== Rattus norvegicus Nat14 (Probable N-acetyltransferase 14) ==

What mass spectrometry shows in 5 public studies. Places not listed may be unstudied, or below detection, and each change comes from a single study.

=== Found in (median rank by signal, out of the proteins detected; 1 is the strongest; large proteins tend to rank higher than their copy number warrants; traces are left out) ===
nucleus accumbens — no. 2900 of 5900 (2 studies, 2800 to 3000)
hippocampus — no. 4400 of 8500 (2 studies, 3800 to 5000)

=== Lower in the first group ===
7-day myotubes vs undifferentiated myoblasts, in membrane-enriched fraction of rat L6 myoblast cell line differentiated into myotubes: 1.7× (n=3)